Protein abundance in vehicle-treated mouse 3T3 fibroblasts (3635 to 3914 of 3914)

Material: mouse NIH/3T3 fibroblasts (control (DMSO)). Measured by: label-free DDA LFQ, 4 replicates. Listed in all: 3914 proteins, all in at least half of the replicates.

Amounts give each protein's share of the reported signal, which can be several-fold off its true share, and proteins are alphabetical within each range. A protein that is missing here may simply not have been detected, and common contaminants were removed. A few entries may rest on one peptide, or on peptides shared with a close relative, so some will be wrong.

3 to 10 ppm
Gene	Protein
5031439G07Rik	Uncharacterized protein KIAA0930 homolog
Aamdc	Mth938 domain-containing protein
Abr	Active breakpoint cluster region-related protein
Acsf3	Malonate--CoA ligase ACSF3, mitochondrial
Adgrl2	Adhesion G protein-coupled receptor L2
Akap8l	A-kinase anchor protein 8-like
Akr1e2	1,5-anhydro-D-fructose reductase
Akt2	RAC-beta serine/threonine-protein kinase
Apbb2	Amyloid beta precursor protein binding family B member 2
Arhgap28	Rho GTPase-activating protein 28
Armc10	Armadillo repeat-containing protein 10
B2m	Beta-2-microglobulin
Bphl	Serine hydrolase BPHL
Brd1	Bromodomain-containing protein 1
Casp6	Caspase-6
Ccnl1	Cyclin-L1
Cd248	Endosialin
Cdc42ep4	Cdc42 effector protein 4
Cdkn2aip	CDKN2A-interacting protein
Champ1	Chromosome alignment-maintaining phosphoprotein 1
Chst14	Carbohydrate sulfotransferase 14
Chuk	Inhibitor of nuclear factor kappa-B kinase subunit alpha
Cnot7	CCR4-NOT transcription complex subunit 7
Cog5	Conserved oligomeric Golgi complex subunit 5
Cops7b	COP9 signalosome complex subunit 7b
Coq3	Ubiquinone biosynthesis O-methyltransferase, mitochondrial
Cwc22	Pre-mRNA-splicing factor CWC22 homolog
Dapk3/Dapk2	Death-associated protein kinase 3
Dnajb12	DnaJ homolog subfamily B member 12
Dnmt3a	DNA (cytosine-5)-methyltransferase 3A
Dock8	Dedicator of cytokinesis protein 8
Ehbp1	EH domain-binding protein 1
Eif4enif1	Eukaryotic translation initiation factor 4E transporter
Emb	Embigin
Enah	Protein enabled homolog
Erg28	Ergosterol biosynthetic protein 28 homolog
Fah	Fumarylacetoacetase
Fbxw11/Btrc	F-box/WD repeat-containing protein 11
Fnbp4	Formin-binding protein 4
Fthl17e	Ferritin heavy polypeptide-like 17E
Fyco1	FYVE and coiled-coil domain-containing protein 1
Fzd2/Fzd7	Frizzled-2
Gatad2a	Transcriptional repressor p66 alpha
Gins3	DNA replication complex GINS protein PSF3
Gkap1	G kinase-anchoring protein 1
Golga7/GOLGA7B	Golgin subfamily A member 7
Gpatch4	G patch domain-containing protein 4
Hacd2	Very-long-chain (3R)-3-hydroxyacyl-CoA dehydratase 2
Hdac3	Histone deacetylase 3
Homer3	Homer protein homolog 3
Hsd17b8	(3R)-3-hydroxyacyl-CoA dehydrogenase
Irf2bp1	Interferon regulatory factor 2-binding protein 1
Irs1	Insulin receptor substrate 1
Itch	E3 ubiquitin-protein ligase Itchy
Kif23	Kinesin-like protein KIF23
Kifap3	Kinesin-associated protein 3
Klf4	Krueppel-like factor 4
Lars2	Probable leucine--tRNA ligase, mitochondrial
Lcmt1	Leucine carboxyl methyltransferase 1
Llph	Protein LLP homolog
Lpcat3	Lysophospholipid acyltransferase 5
Lrrk2	Leucine-rich repeat serine/threonine-protein kinase 2
Lysmd2	LysM and putative peptidoglycan-binding domain-containing protein 2
Lztfl1	Leucine zipper transcription factor-like protein 1
Mcts1	Malignant T-cell-amplified sequence 1
Med23	Mediator of RNA polymerase II transcription subunit 23
Mex3b/Mex3d/Mex3c	RNA-binding protein MEX3B
Mfn1	Mitofusin-1
Mroh1	Maestro heat-like repeat-containing protein family member 1
Mrpl55	Large ribosomal subunit protein mL55
Mtfr1l	Mitochondrial fission regulator 1-like
Mvk	Mevalonate kinase
Nav1	Neuron navigator 1
Ncapg2	Condensin-2 complex subunit G2
Ncbp2	Nuclear cap-binding protein subunit 2
Ncor1	Nuclear receptor corepressor 1
Ndufb8	NADH dehydrogenase [ubiquinone] 1 beta subcomplex subunit 8, mitochondrial
Nfat5	Nuclear factor of activated T-cells 5
Nol8	Nucleolar protein 8
Notch2	Neurogenic locus notch homolog protein 2
Nup188	Nucleoporin NUP188
Ogfod1	Prolyl 3-hydroxylase OGFOD1
Orc2	Origin recognition complex subunit 2
Paxbp1	PAX3- and PAX7-binding protein 1
Pdpr	Pyruvate dehydrogenase phosphatase regulatory subunit, mitochondrial
Pex11b	Peroxisomal membrane protein 11B
Phf10	PHD finger protein 10
Pip4k2c	Phosphatidylinositol 5-phosphate 4-kinase type-2 gamma
Plpp3	Phospholipid phosphatase 3
Ppip5k2/Ppip5k1	Inositol hexakisphosphate and diphosphoinositol-pentakisphosphate kinase 2
Ppt2	Lysosomal thioesterase PPT2
Q8C3W1	Uncharacterized protein C1orf198 homolog
Rab4b	Ras-related protein Rab-4B
Ranbp10	Ran-binding protein 10
Rb1cc1	RB1-inducible coiled-coil protein 1
Rbbp6	E3 ubiquitin-protein ligase RBBP6
Recql	ATP-dependent DNA helicase Q1
Rexo4	RNA exonuclease 4
Rilpl1	RILP-like protein 1
Riok3	Serine/threonine-protein kinase RIO3
Rmnd5a	E3 ubiquitin-protein ligase RMND5A
Rrp1b	Ribosomal RNA processing protein 1 homolog B
Sars2	Serine--tRNA ligase, mitochondrial
Slc44a1	Choline transporter-like protein 1
Slc7a6os	Probable RNA polymerase II nuclear localization protein SLC7A6OS
Slu7	Pre-mRNA-splicing factor SLU7
Smad2/Smad9	Mothers against decapentaplegic homolog 2
Snip1	Smad nuclear-interacting protein 1
Spc24	Kinetochore protein Spc24
Spout1	28S rRNA (uridine-N(3))-methyltransferase
Srxn1	Sulfiredoxin-1
Suz12	Polycomb protein Suz12
Tars3	Threonine--tRNA ligase 2, cytoplasmic
Tbc1d22a	TBC1 domain family member 22A
Tbc1d8b	TBC1 domain family member 8B
Tbc1d9b	TBC1 domain family member 9B
Tbl1xr1	F-box-like/WD repeat-containing protein TBL1XR1
Tex30	Testis-expressed protein 30
Thoc3	THO complex subunit 3
Thyn1	Thymocyte nuclear protein 1
Timm22	Mitochondrial import inner membrane translocase subunit Tim22
Timm23	Mitochondrial import inner membrane translocase subunit Tim23
Tmem245	Transmembrane protein 245
Tnfrsf10b	Tumor necrosis factor receptor superfamily member 10B
Tpbg	Trophoblast glycoprotein
Tpp1	Tripeptidyl-peptidase 1
Trip11	Thyroid hormone receptor interactor 11
Trip6	Thyroid receptor-interacting protein 6
Trps1	Zinc finger transcription factor Trps1
Tssc4	U5 small nuclear ribonucleoprotein TSSC4
Tubgcp4	Gamma-tubulin complex component 4
Txndc11	Thioredoxin domain-containing protein 11
Txnrd3	Thioredoxin reductase 3
Ube2q1	Ubiquitin-conjugating enzyme E2 Q1
Uevld	Ubiquitin-conjugating enzyme E2 variant 3
Upf2	Regulator of nonsense transcripts 2
Urb1	Nucleolar pre-ribosomal-associated protein 1
Use1	Vesicle transport protein USE1
Utp25	U3 small nucleolar RNA-associated protein 25 homolog
Vps4a	Vacuolar protein sorting-associated protein 4A
Wdtc1	WD and tetratricopeptide repeats protein 1
Xrn1	5'-3' exoribonuclease 1
Yipf6	Protein YIPF6
Ypel5	Protein yippee-like 5
Ythdc1	YTH domain-containing protein 1
Zbtb8os	Protein archease
Zc3hc1	Zinc finger C3HC-type protein 1
Zcchc8	Zinc finger CCHC domain-containing protein 8
Zeb1	Zinc finger E-box-binding homeobox 1
Zfand6	AN1-type zinc finger protein 6
Zfyve16	Zinc finger FYVE domain-containing protein 16

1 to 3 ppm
Gene	Protein name
2410004B18Rik	UPF0690 protein C1orf52 homolog
Abcb6	ATP-binding cassette sub-family B member 6
Abhd16a	Phosphatidylserine lipase ABHD16A
Abt1	Activator of basal transcription 1
Ahcyl2	Putative adenosylhomocysteinase 3
Akap13	A-kinase anchor protein 13
Aktip	AKT-interacting protein
Amacr	Alpha-methylacyl-CoA racemase
Ankhd1	Ankyrin repeat and KH domain containing 1
Ankib1	Ankyrin repeat and IBR domain-containing protein 1
Ankzf1	tRNA endonuclease ANKZF1
Arhgap5	Rho GTPase-activating protein 5
Atg16l1	Autophagy-related protein 16-1
Bcs1l	Mitochondrial chaperone BCS1
Camsap1	Calmodulin-regulated spectrin-associated protein 1
Casc3	Protein CASC3
Ccnb1	G2/mitotic-specific cyclin-B1
Cda	Cytidine deaminase
Cmc1	COX assembly mitochondrial protein homolog
Cog1	Conserved oligomeric Golgi complex subunit 1
Col16a1	Collagen alpha-1(XVI) chain
Copz2	Coatomer subunit zeta-2
Daam1/Daam2	Disheveled-associated activator of morphogenesis 1
Ddx28	Probable ATP-dependent RNA helicase DDX28
Dip2a	Disco-interacting protein 2 homolog A
Dph1	2-(3-amino-3-carboxypropyl)histidine synthase subunit 1
Elovl1	Very long chain fatty acid elongase 1
Elp6	Elongator complex protein 6
Emc4	ER membrane protein complex subunit 4
Fmnl2	Formin-like protein 2
Fnbp1	Formin-binding protein 1
Gga2	ADP-ribosylation factor-binding protein GGA2
Glt8d1	Glycosyltransferase 8 domain-containing protein 1
Gopc	Golgi-associated PDZ and coiled-coil motif-containing protein
Gpr89	Golgi pH regulator
Gtse1	G2 and S phase-expressed protein 1
Hdac4	Histone deacetylase 4
Hdac7	Histone deacetylase 7
Hdhd3	Haloacid dehalogenase-like hydrolase domain-containing protein 3
Hmgn3	High mobility group nucleosome-binding domain-containing protein 3
Htatsf1	17S U2 SnRNP complex component HTATSF1
Igf2	Insulin-like growth factor 2
Il6st	Interleukin-6 receptor subunit beta
Incenp	Inner centromere protein
Ing4/Ing5	Inhibitor of growth protein 4
Inip	SOSS complex subunit C
Isg20l2	Interferon-stimulated 20 kDa exonuclease-like 2
Kctd5/Kctd2	BTB/POZ domain-containing protein KCTD5
Lamtor5	Ragulator complex protein LAMTOR5
Man2b2	Epididymis-specific alpha-mannosidase
Mbnl2	Muscleblind-like protein 2
Mcc	Mutated in colorectal cancers
Mcl1	Induced myeloid leukemia cell differentiation protein Mcl-1 homolog
Med21	Mediator of RNA polymerase II transcription subunit 21
Mical2	[F-actin]-monooxygenase MICAL2
Mkln1	Muskelin
Morc3	MORC family CW-type zinc finger protein 3
Mrps14	Small ribosomal subunit protein uS14m
Mtmr6	Phosphatidylinositol-3,5-bisphosphate 3-phosphatase MTMR6
Mtor	Serine/threonine-protein kinase mTOR
Nadk2	NAD kinase 2, mitochondrial
Nat2	Arylamine N-acetyltransferase 2
Nbn	Nibrin
Nckipsd	NCK-interacting protein with SH3 domain
Ndufa7	NADH dehydrogenase [ubiquinone] 1 alpha subcomplex subunit 7
Necap1	Adaptin ear-binding coat-associated protein 1
Nptxr	Neuronal pentraxin receptor
Nt5dc2	5'-nucleotidase domain containing 2
Pank4	4'-phosphopantetheine phosphatase
Patl1	Protein PAT1 homolog 1
Pcyt2	Ethanolamine-phosphate cytidylyltransferase
Pecr	Peroxisomal trans-2-enoyl-CoA reductase
Pigu	GPI-anchor transamidase component PIGU
Pik3c2a	Phosphatidylinositol 4-phosphate 3-kinase C2 domain-containing subunit alpha
Pkp1	Plakophilin-1
Pla2g12a	Group XIIA secretory phospholipase A2
Pnkd	Probable thioesterase PNKD
Pole	DNA polymerase epsilon catalytic subunit A
Pom121	Nuclear envelope pore membrane protein POM 121
Prkcd	Protein kinase C delta type
Prmt7	Protein arginine N-methyltransferase 7
Q3U6N9	UPF0488 protein C8orf33 homolog
Q8K039	Uncharacterized protein KIAA1143 homolog
Q8VE95	UPF0598 protein C8orf82 homolog
Rbm33	RNA-binding protein 33
Rbm6	RNA binding motif protein 6
Rftn2	Raftlin-2
Ripk2	Receptor-interacting serine/threonine-protein kinase 2
Rtf2	Replication termination factor 2
Sdf2	Stromal cell-derived factor 2
Setd1a	Histone-lysine N-methyltransferase SETD1A
Sgpp1	Sphingosine-1-phosphate phosphatase 1
Sh3bp1	SH3 domain-binding protein 1
Slc7a6	Y+L amino acid transporter 2
Spin1/Spin2c	Spindlin-1
Stom	Stomatin
Surf2	Surfeit locus protein 2
Tanc2	Protein TANC2
Tdrd3	Tudor domain-containing protein 3
Tead2	Transcriptional enhancer factor TEF-4
Tefm	Transcription elongation factor, mitochondrial
Tnfaip8	Tumor necrosis factor alpha-induced protein 8
Tor1a	Torsin-1A
Trabd	TraB domain-containing protein
Trappc6b	Trafficking protein particle complex subunit 6B
Trim24	Transcription intermediary factor 1-alpha
Tsc22d2/Tsc22d4	TSC22 domain family protein 2
Tspan4	Tetraspanin-4
Txndc15	Thioredoxin domain-containing protein 15
Usp16	Ubiquitin carboxyl-terminal hydrolase 16
Vps37c	Vacuolar protein sorting-associated protein 37C
Vps50	Syndetin
Wdr6	tRNA (34-2'-O)-methyltransferase regulator WDR6
Xrcc1	DNA repair protein XRCC1
Zc2hc1a	Zinc finger C2HC domain-containing protein 1A
Zc3h4	Zinc finger CCCH domain-containing protein 4
Zc3h7a	Zinc finger CCCH type containing 7 A
Zmiz1	Zinc finger MIZ domain-containing protein 1
Znhit6	Box C/D snoRNA protein 1

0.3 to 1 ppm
Gene	Protein
Ctu2	Cytoplasmic tRNA 2-thiolation protein 2
Dsp	Desmoplakin
Gpsm1	G-protein-signaling modulator 1
Mia2	Melanoma inhibitory activity protein 2
Mpdz	Multiple PDZ domain protein
Naf1	H/ACA ribonucleoprotein complex non-core subunit NAF1
Serinc3	Serine incorporator 3
Sh3d19	SH3 domain-containing protein 19
Thbs2	Thrombospondin-2
Ubac2	Ubiquitin-associated domain-containing protein 2